**VIT_04s0008g06320 Protein MEMO1, Vitis vinifera**

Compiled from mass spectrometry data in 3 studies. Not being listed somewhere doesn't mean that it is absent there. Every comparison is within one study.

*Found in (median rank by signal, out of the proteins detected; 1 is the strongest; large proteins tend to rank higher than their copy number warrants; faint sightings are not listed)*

  berry skin [no. 520 of 1000 (1 study)]
  berry skin (Vitis vinifera with Vitis labrusca) [no. 500 of 820 (1 study)]
  berry skin (Vitis vinifera with Vitis berlandieri with Vitis riparia) [no. 700 of 1000 (1 study)]
  berry mesocarp [no. 820 of 1400 (1 study)]
  leaf petiole (Vitis vinifera with Grapevine red blotch virus) [no. 1400 of 4000 (1 study)]
  leaf petiole [no. 2000 of 3900 (1 study)]
  leaf (Vitis vinifera with Grapevine red blotch virus) [no. 1600 of 2400 (1 study)]
  young leaf (Vitis vinifera with Grapevine red blotch virus) [no. 1600 of 2400 (1 study)]
  young leaf [no. 1600 of 2400 (1 study)]

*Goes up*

  veraison vs pre-veraison — berry mesocarp of Niagara Rosada grapevine — 2.8-fold (n=3)
  post-veraison vs pre-veraison — berry mesocarp of Niagara Rosada grapevine — 2.8-fold (n=3)